# CELE_T22B7.4 (SGF29 C-terminal domain-containing protein) in Caenorhabditis elegans

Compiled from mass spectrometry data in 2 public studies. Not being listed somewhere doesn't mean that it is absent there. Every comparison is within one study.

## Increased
UV-B (60 mJ/cm2, 6 h) vs mock treatment, in whole L1 larvae of Caenorhabditis elegans (wild type N2): 2.2× (n=5)
UV-B (60 mJ/cm2, 6 h) vs mock treatment, in whole L1 larvae of Caenorhabditis elegans lin-52(n771) mutants: 1.6× (n=5)

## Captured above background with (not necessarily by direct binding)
unmodified C RNA bait vs beads only, in streptavidin bead pull-downs from gravid adult Caenorhabditis elegans lysate: quantified only in unmodified C (n=3)